**Equus caballus Adenylate kinase 4, mitochondrial (AK4)**

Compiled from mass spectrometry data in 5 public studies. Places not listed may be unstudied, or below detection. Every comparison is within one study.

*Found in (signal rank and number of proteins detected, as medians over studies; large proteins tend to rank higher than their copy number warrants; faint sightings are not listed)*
right ventricle; rank 490 of 4600 (1 study)
left ventricle; rank 580 of 4500 (1 study)
right atrium; rank 790 of 3900 (2 studies, 290 to 1300)
articular cartilage; rank 700 of 3000 (1 study)
left atrium; rank 1100 of 3100 (3 studies, 430 to 1200)
deep digital flexor tendon; rank 1800 of 3900 (1 study)
superficial digital flexor tendon; rank 2100 of 4600 (1 study)
common digital extensor tendon; rank 2000 of 3800 (1 study)